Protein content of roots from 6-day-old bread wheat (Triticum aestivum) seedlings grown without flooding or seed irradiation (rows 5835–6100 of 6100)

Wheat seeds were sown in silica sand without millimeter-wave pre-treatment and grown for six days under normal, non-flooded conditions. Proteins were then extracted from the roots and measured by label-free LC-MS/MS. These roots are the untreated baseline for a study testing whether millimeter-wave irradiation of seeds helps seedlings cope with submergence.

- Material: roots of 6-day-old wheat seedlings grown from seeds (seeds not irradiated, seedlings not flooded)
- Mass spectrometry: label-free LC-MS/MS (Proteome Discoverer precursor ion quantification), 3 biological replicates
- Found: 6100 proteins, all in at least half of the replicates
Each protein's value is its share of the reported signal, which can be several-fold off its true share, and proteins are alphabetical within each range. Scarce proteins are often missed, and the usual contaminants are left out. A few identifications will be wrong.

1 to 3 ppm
- A0A3B5Z2Q8, Uncharacterized protein
- A0A3B6AXT2, Protein-serine/threonine phosphatase
- A0A3B6B810, Peroxisome biogenesis protein 22
- A0A3B6LH66, NTP_transferase domain-containing protein
- A0A3B6PLX2, Clp R domain-containing protein
- AVNLA, Avenin-like a1
- HMGa, HMG-I/Y protein HMGa
- HP, Histidine-containing phosphotransfer protein 3
- LOC100037560, Flavanone 3-hydroxylase
- LOC123043752, Stress-related protein
- LOC123043858, RNA helicase
- LOC123044487, Phytocyanin domain-containing protein
- LOC123045291, CBS domain-containing protein
- LOC123046192, RRM domain-containing protein
- LOC123050145, Protein DGS1, mitochondrial
- LOC123052556, HRDC domain-containing protein
- LOC123059909, Uncharacterized protein
- LOC123059976, UBC core domain-containing protein
- LOC123060569, J domain-containing protein
- LOC123061635, NAB domain-containing protein
- LOC123065702, Glutathione transferase
- LOC123067312, DNA replication complex GINS protein PSF2
- LOC123071773, Signal recognition particle subunit SRP72
- LOC123076919, EF-hand domain-containing protein
- LOC123081859, Gamma-interferon-inducible lysosomal thiol reductase
- LOC123087996, Phosphomannomutase
- LOC123088107, CG-1 domain-containing protein
- LOC123089490, Uncharacterized protein
- LOC123091057, Calcineurin B-like protein
- LOC123096432, PXA domain-containing protein
- LOC123096597, KOW domain-containing protein
- LOC123096740, Alanine--tRNA ligase
- LOC123097741, [Acyl-carrier-protein] S-malonyltransferase
- LOC123104297, CN hydrolase domain-containing protein
- LOC123111158, Signal recognition particle subunit SRP68
- LOC123114528, ABC transporter domain-containing protein
- LOC123119447, Mannan endo-1,4-beta-mannosidase
- LOC123121140, HTH myb-type domain-containing protein
- LOC123125282, Monocopper oxidase-like protein SKU5
- LOC123138045, Peptidase A1 domain-containing protein
- LOC123138223, RINT1-like protein MAG2
- LOC123144334, Arf-GAP domain-containing protein
- LOC123144603, GPI ethanolamine phosphate transferase 1
- LOC123145482, Peroxidase
- LOC123145624, AAA domain-containing protein
- LOC123148843, DUF6598 domain-containing protein
- LOC123149700, Amino_oxidase domain-containing protein
- LOC123151740, Uncharacterized protein
- LOC123156075, Prephenate/arogenate dehydrogenase domain-containing protein
- LOC123156466, AB hydrolase-1 domain-containing protein
- LOC123157332, Protein kinase domain-containing protein
- LOC123157967, Uncharacterized protein
- LOC123162919, Importin N-terminal domain-containing protein
- LOC123164165, Uncharacterized protein
- LOC123164899, Myb-like domain-containing protein
- LOC123165626, CRAL-TRIO domain-containing protein
- LOC123165975, Phosphopyruvate hydratase
- LOC123179759, HDAC_interact domain-containing protein
- LOC123181591, Uncharacterized protein
- LOC123181624, Transcription regulator
- LOC123188420, TOG domain-containing protein
- LOC123188426, ATP-dependent RNA helicase
- LOC123189441, Phosphoinositide phospholipase C
- LOC123190812, Autophagy-related protein 101
- LOC542875, Limit dextrinase type starch debranching enzyme
- LOC543047, Aminotran_1_2 domain-containing protein
- LOC543084, Uncharacterized protein
- LOC543425, ANK_REP_REGION domain-containing protein
- pg4, CTLH domain-containing protein
- TRAES_3BF114600120CFD_c1, Uncharacterized protein

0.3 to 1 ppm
- 35D7.2, APHC domain-containing protein
- 6-FEH, Fructan 6-exohydrolase
- A0A341ZG32, Inhibitor_I29 domain-containing protein
- A0A3B5Z1L8, Uncharacterized protein
- A0A3B5ZUX7, DNA primase
- A0A3B6AV72, PPR_long domain-containing protein
- A0A3B6CHQ1, RRM domain-containing protein
- A0A3B6EI57, IST1-like protein
- A0A3B6GP30, UBC core domain-containing protein
- A0A3B6HNZ1, Uncharacterized protein
- A0A3B6IUP5, NAB domain-containing protein
- A0A3B6IVR4, Atx10homo_assoc domain-containing protein
- A0A3B6JR86, Bowman-Birk serine protease inhibitors family domain-containing protein
- A0A3B6KN83, TPPC8 C-terminal Ig-like domain-containing protein
- A0A3B6LJS7, MHD1 domain-containing protein
- A0A3B6LM04, Trehalose 6-phosphate phosphatase
- A0A3B6LQ96, MaoC-like domain-containing protein
- A0A3B6LU46, 40S ribosomal protein S29
- A0A3B6MLK2, Guanylate kinase
- A0A3B6NM69, PWWP domain-containing protein
- A0A3B6NMM5, BEACH domain-containing protein B
- A0A3B6QGC6, Clp ATPase C-terminal domain-containing protein
- A0A3B6SMF7, Nicalin
- A0A3B6THM5, Aconitate hydratase
- A0A3B6TSL5, NF-X1-type domain-containing protein
- ANT-G2, ADP,ATP carrier protein 2, mitochondrial
- CAMPLR22A2D_LOCUS1644, Genome assembly, chromosome: II
- CAMPLR22A2D_LOCUS1919, Genome assembly, chromosome: II
- CAMPLR22A2D_LOCUS2489, Genome assembly, chromosome: II
- CAMPLR22A2D_LOCUS2932, Genome assembly, chromosome: II
- CAMPLR22A2D_LOCUS4933, Genome assembly, chromosome: II
- CAMPLR22A2D_LOCUS5238, Genome assembly, chromosome: II
- CAMPLR22A2D_LOCUS5779, Genome assembly, chromosome: II
- G3CM28, Spermidine synthase
- LOC100049049, 6-hydroxymethyl-7,8-dihydropterin pyrophosphokinase
- LOC100137004, Phytochrome
- LOC100859944, VHS domain-containing protein
- LOC101669845, non-specific serine/threonine protein kinase
- LOC123041002, Sulfotransferase
- LOC123042193, Glycosyltransferase
- LOC123043433, Lactoylglutathione lyase
- LOC123043490, NAB domain-containing protein
- LOC123043870, ANK_REP_REGION domain-containing protein
- LOC123044911, WHIM1 domain-containing protein
- LOC123045636, DUF4057 domain-containing protein
- LOC123046188, XendoU domain-containing protein
- LOC123046774, Acetyltransferase
- LOC123046870, K Homology domain-containing protein
- LOC123047168, ABC transporter B family member 19
- LOC123048404, Electron transfer flavoprotein-ubiquinone oxidoreductase
- LOC123048416, Glyco_hydro_18 domain-containing protein
- LOC123051986, RRM domain-containing protein
- LOC123052367, Serine hydroxymethyltransferase
- LOC123052774, DNA damage-binding protein 1
- LOC123052802, Protein kinase domain-containing protein
- LOC123054419, Ubiquinol oxidase
- LOC123054522, Uncharacterized protein
- LOC123054815, Leucine zipper-EF-hand-containing transmembrane protein 1
- LOC123055327, DUF6598 domain-containing protein
- LOC123058829, Glutathione S-transferase
- LOC123059951, Glabrous enhancer-binding protein-like DBD domain-containing protein
- LOC123060445, FRIGIDA-like protein
- LOC123060897, WRKY domain-containing protein
- LOC123064435, Glycosyltransferase
- LOC123066703, NAD(P)H dehydrogenase (quinone)
- LOC123068618, TPR_REGION domain-containing protein
- LOC123070644, Phosphotransferase
- LOC123076987, Vesicle-fusing ATPase
- LOC123077191, EXPERA domain-containing protein
- LOC123078070, Protein kinase domain-containing protein
- LOC123078368, SMK-1 domain-containing protein
- LOC123078435, LEA_2 domain-containing protein
- LOC123079661, RING-Gid-type domain-containing protein
- LOC123079883, RRM domain-containing protein
- LOC123080113, KH domain-containing protein
- LOC123081039, Inorganic diphosphatase
- LOC123081904, Uncharacterized protein
- LOC123082206, Fe2OG dioxygenase domain-containing protein
- LOC123085470, Arf-GAP domain-containing protein
- LOC123085669, Histone-lysine N-methyltransferase
- LOC123086664, Dirigent protein
- LOC123087252, F1N21.17
- LOC123088426, 1,3-beta-glucan synthase
- LOC123091789, Importin N-terminal domain-containing protein
- LOC123092429, Gamma-interferon-inducible lysosomal thiol reductase
- LOC123095638, Cupin type-1 domain-containing protein
- LOC123095744, GSDH domain-containing protein
- LOC123097534, Uroporphyrinogen decarboxylase
- LOC123097636, Uncharacterized protein
- LOC123097754, Gamma-interferon-inducible lysosomal thiol reductase
- LOC123098515, Glutathione reductase
- LOC123099069, Respiratory burst oxidase homolog protein B
- LOC123100818, Glycosyltransferase
- LOC123102908, 3'(2'),5'-bisphosphate nucleotidase
- LOC123102932, Nucleolar protein 6
- LOC123103010, IQ domain-containing protein IQM3
- LOC123103861, PDZ domain-containing protein
- LOC123103934, Fe2OG dioxygenase domain-containing protein
- LOC123104341, Hydrolase_4 domain-containing protein
- LOC123104623, WD_REPEATS_REGION domain-containing protein
- LOC123105424, DNA helicase
- LOC123105831, 7,8-dihydroneopterin aldolase
- LOC123114410, Arf-GAP domain-containing protein
- LOC123119093, Phosphoinositide phosphatase SAC9
- LOC123120100, HTH OST-type domain-containing protein
- LOC123120172, RING-type domain-containing protein
- LOC123123456, Protein FLC EXPRESSOR
- LOC123123961, Uncharacterized protein
- LOC123123998, Protein kinase domain-containing protein
- LOC123124334, Mannan endo-1,4-beta-mannosidase
- LOC123129126, Leucine-rich repeat-containing N-terminal plant-type domain-containing protein
- LOC123129210, Sucrose synthase
- LOC123129233, 1,3-beta-glucan synthase
- LOC123130186, RRM domain-containing protein
- LOC123131097, Subtilisin-like protease
- LOC123131448, Uncharacterized protein
- LOC123132503, VID27 domain-containing protein
- LOC123135882, Methenyltetrahydrofolate cyclohydrolase
- LOC123143478, alcohol dehydrogenase
- LOC123143484, RING-type domain-containing protein
- LOC123144409, EF-hand domain-containing protein
- LOC123144528, Clp ATPase C-terminal domain-containing protein
- LOC123144703, Uncharacterized protein
- LOC123144756, tRNA (guanine(37)-N1)-methyltransferase
- LOC123144840, Polyribonucleotide nucleotidyltransferase
- LOC123144924, BRO1 domain-containing protein
- LOC123145371, Cupin_5 domain-containing protein
- LOC123146302, SMP-LTD domain-containing protein
- LOC123146940, WRKY domain-containing protein
- LOC123148496, AAI domain-containing protein
- LOC123149355, 20 kDa chaperonin, chloroplastic
- LOC123149406, Kinesin-like protein
- LOC123155552, Peptide transporter
- LOC123157504, Bromo domain-containing protein
- LOC123158916, DUF1296 domain-containing protein
- LOC123159224, 4-hydroxyphenylacetaldehyde oxime monooxygenase
- LOC123161708, Histone H2A
- LOC123162551, Bet_v_1 domain-containing protein
- LOC123163685, Microtubule-associated protein MAP65-1a
- LOC123163972, UBX domain-containing protein
- LOC123164283, WIT1/2 N-terminal helical bundle domain-containing protein
- LOC123165415, tricin synthase
- LOC123165595, Serine/threonine-protein phosphatase 2A activator
- LOC123167202, GlcNAc kinase
- LOC123170406, Malvidin galactosylase UGT88C3
- LOC123170498, Elongation factor G, mitochondrial
- LOC123181924, Leucine zipper-EF-hand-containing transmembrane protein 1
- LOC123183229, Mitogen-activated protein kinase
- LOC123183283, Glucan endo-1,3-beta-D-glucosidase
- LOC123183324, Tryptophan synthase
- LOC123184531, AAI domain-containing protein
- LOC123184546, L-lactate dehydrogenase
- LOC123185929, Uncharacterized protein
- LOC123187085, Eukaryotic translation initiation factor 3 subunit M
- LOC123187303, NAB domain-containing protein
- LOC123187446, PH domain-containing protein
- LOC123187547, Stress-related protein
- LOC123187917, GRAM domain-containing protein
- LOC123188444, HRDC domain-containing protein
- LOC123188530, Filament-like plant protein
- LOC123188765, Protein kinase domain-containing protein
- LOC123190236, Protein-serine/threonine phosphatase
- LOC123190538, Chorein_N domain-containing protein
- LOC123191074, RNA polymerase II transcription factor B subunit 2
- LOC543163, Metallothionein
- MAPK2B, Mitogen-activated protein kinase
- MED17, Mediator of RNA polymerase II transcription subunit 17
- p0700D12.21, Putative microtubule-associated protein
- RPS29, Small ribosomal subunit protein uS14
- TAA_ctg0464b.00230.1, RNA recognition domain containing protein,expressed
- THI1.1, Alpha-1-purothionin
- TRAES_3BF020200060CFD_c1, AAA domain-containing protein

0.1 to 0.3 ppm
- A0A3B6CAJ7, ABC transporter B family member 19
- A0A3B6MVY2, RING-type domain-containing protein
- LOC123040352, Glycosyltransferase
- LOC123061994, TRUD domain-containing protein
- LOC123063482, Dolichyl-diphosphooligosaccharide--protein glycotransferase
- LOC123082634, Uncharacterized protein
- LOC123086641, TOD1/MUCI70 glycosyltransferase-like domain-containing protein
- LOC123086775, HTH La-type RNA-binding domain-containing protein
- LOC123091656, WD_REPEATS_REGION domain-containing protein
- LOC123098555, Uncharacterized protein
- LOC123110319, LisH domain-containing protein
- LOC123113800, Cell division cycle 5-like protein
- LOC123138089, BSD domain-containing protein
- LOC123143553, Golgi SNAP receptor complex member 1
- LOC123143712, IQ domain-containing protein IQM3
- LOC123144116, Protein kinase domain-containing protein
- LOC123145073, N6-adenosine-methyltransferase MT-A70-like
- LOC123146927, 1-phosphatidylinositol-3-phosphate 5-kinase
- LOC123157015, Epimerase domain-containing protein
- LOC123187947, COP1-interacting protein 7
- LOC123189417, ABC transporter B family member 19

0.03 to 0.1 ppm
- LOC123059920, Exocyst subunit Exo70 family protein

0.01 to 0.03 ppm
- LOC123045266, 60S ribosomal protein L35
- LOC123085031, Methionine--tRNA ligase